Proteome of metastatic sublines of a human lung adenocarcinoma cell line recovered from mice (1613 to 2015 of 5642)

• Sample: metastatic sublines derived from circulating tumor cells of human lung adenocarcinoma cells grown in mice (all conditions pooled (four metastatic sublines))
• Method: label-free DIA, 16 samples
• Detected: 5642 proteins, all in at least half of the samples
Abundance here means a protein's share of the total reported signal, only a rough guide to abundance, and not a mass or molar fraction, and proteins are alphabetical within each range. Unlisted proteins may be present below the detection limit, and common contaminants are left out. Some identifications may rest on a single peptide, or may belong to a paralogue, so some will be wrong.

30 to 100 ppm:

• AAK1
• ABHD14B
• ACOT13
• ACSF3
• ACTR1A
• ADAM10
• ADGRE5
• AFAP1
• AIMP2
• ALCAM
• ANKRD36/ANKRD36C/ANKRD36B
• AP3M1
• APMAP
• APOBEC2
• APOL2
• APOO
• APOOL
• ARFGAP3
• ARHGDIB
• ARL2
• ARL3
• ARPC1A
• ATAD1
• ATP5IF1
• ATP6V0A1
• ATP6V1G1
• ATP6V1H
• BAG5
• BASP1
• BCAT1
• BCL2L1
• BOP1
• BPHL
• BRD4
• BRK1
• CA12
• CAPZA2
• CAPZB
• CASK
• CAV1
• CCAR2
• CCDC137
• CCDC22
• CCS
• CD55
• CDC20
• CDCA5
• CERS2
• CGAS
• CGGBP1
• CHAF1B
• CHMP1A
• CHMP1B
• CHP1
• CIAO2B
• CISD1
• CISD2
• CKS1B
• CMC2
• CMSS1
• CMTR1
• COA6
• COIL
• COL18A1
• COMT
• COPS7A
• COX7A2L
• CRIP1
• CRTAP
• CSNK2A2
• CSRP1
• CST3
• CTSA
• CTTN
• CUL5
• CUSTOS
• CUTC
• CWF19L1
• CXXC1
• CYB5R1
• CYP51A1
• DAB2IP
• DCAF7
• DCK
• DDAH2
• DDRGK1
• DDX39A
• DDX52
• DES
• DHRS7B
• DHX38
• DIMT1
• DLST
• DNAJA1
• DPM3
• DTD1
• DUS2
• DUSP12
• EDC3
• EIF2B1
• EIF2B5
• EIF4A2
• EIF4B
• ELP1
• EMC10
• EMC8
• EML4
• EP300
• ETV6
• EXOSC10
• EXOSC9
• FAM91A1
• FAR1
• FASTKD5
• FAT1
• FDX1
• FKBP5
• FLNB
• FLNC
• FLYWCH2
• FOXK2
• GALM
• GAPVD1
• GATB
• GATD3
• GCC2
• GFM1
• GHITM
• GMFB
• GNG12
• GNG5
• GNL3L
• GOLGA2
• GOLM1
• GPD2
• GPS1
• GPX4
• GRK2
• GSK3B
• GSPT1
• GSS
• GTF2A2
• GTF2E2
• GTF2H1
• H2BC26
• H6PD
• HDHD3
• HEBP1
• HLA-A
• HLA-B
• HMG20A
• HMGCL
• HMGN1
• HNRNPH3
• HS1BP3
• HSD17B11
• HSDL2
• HSP90AA2P
• HSPA14
• HSPA1A/HSPA1B
• ICAM1
• IGBP1
• IKBIP
• ILVBL
• IMPDH1
• ISCA2
• ISCU
• ISG20L2
• ISOC2
• IVNS1ABP
• KIF21A
• KPNA1
• KPNA3
• LARP4B
• LARS2
• LNPEP
• LONP1
• LRWD1
• LSM12
• LSM14A
• MACROH2A2
• MAGOHB
• MAGT1
• MAPK1
• MARCKS
• MARS2
• MCMBP
• MCRIP1
• ME2
• MEAF6
• MECP2
• MED15
• MGAT2
• MKI67
• MMGT1
• MNAT1
• MORC3
• MPDU1
• MPG
• MPHOSPH6
• MRGBP
• MRM1
• MRPL27
• MRPS14
• MRPS21
• MRPS35
• MTCH1
• MTIF2
• MTOR
• NACC1
• NAGK
• NAT10
• NCAPH
• NDUFA5
• NDUFA8
• NDUFAF4
• NDUFB10
• NDUFS4
• NELFCD
• NEMF
• NFKB1
• NFRKB
• NHERF2
• NIPBL
• NKX2-1
• NMNAT1
• NMT2
• NOC3L
• NOL9
• NOP9
• NPTN
• NQO2
• NRDC
• NUBP2
• NUDCD1
• NUDT9
• NUP54
• OAS3
• OSBPL8
• OTUB1
• OVCA2
• OXCT1
• OXSR1
• PACS1
• PACSIN3
• PAF1
• PARP2
• PARP4
• PCYOX1
• PCYT1A
• PDIA5
• PDK3
• PDLIM5
• PDP1
• PELO
• PFDN4
• PHAX
• PI4K2A
• PIN1
• PIR
• PKP4
• PLXNA1
• PNO1
• POFUT1
• POLA2
• POLR1D
• POLR1F
• POLR2G
• POLR3E
• POLR3F
• PON2
• POTEI
• PPAN
• PPP1CA
• PPP4C
• PPT2
• PRAF2
• PRCC
• PREB
• PRKRA
• PSMD2
• PSMD5
• PTPRF
• PWP1
• RAB18
• RAB3GAP2
• RAB5A
• RABGGTA
• RAD18
• RAD50
• RBM22
• RBM5
• RBM7
• RCN1
• RHOC
• RHOG
• RNASEH2C
• RNF126
• RO60
• RPF1
• RPL31
• RPL7L1
• RPN2
• RPP25
• RPP30
• RPP38
• RPS26
• RRP7A
• RTF2
• SAMD1
• SCAF1
• SCAMP2
• SCLY
• SDAD1
• SDF2L1
• SDSL
• SEC23A
• SELENOF
• SEPTIN11
• SEPTIN2
• SERPINB5
• SERPINB9
• SGPL1
• SHCBP1
• SLC12A2
• SLC25A15
• SLC35A4
• SLC3A2
• SLC4A11
• SLFN5
• SMAD3
• SMARCD2
• SMC5
• SMIM20
• SMS
• SNAPIN
• SNRPC
• SNX27
• SPEN
• SPIN1
• SRXN1
• SS18
• STAG1
• STAG2
• STAU1
• STXBP2
• SUCO
• SUGP2
• SUPV3L1
• SURF2
• SUZ12
• SYNGR2
• TACSTD2
• TAP1
• TBCC
• TERF2IP
• TFIP11
• THEM6
• THOC5
• TIMM10B
• TM9SF4
• TMA16
• TMT1B
• TOLLIP
• TOMM6
• TOPBP1
• TOR1A
• TOR1AIP2
• TPD52L2
• TRIR
• TRRAP
• TSEN34
• TSN
• TSPYL1
• TSSC4
• TUBA1C
• TUBB2A
• TWF2
• U2AF1
• UBA52
• UBQLN2
• UBQLN4
• UFC1
• URB1
• UROD
• USP8
• VPS16
• VPS26A
• VPS4A
• VPS4B
• VRK1
• WASL
• WDR33
• WDR55
• WDR76
• YTHDF2
• ZC3H15
• ZMYM2
• ZNF280C
• ZNF592
• ZNF598
• ZNF622
• ZNHIT6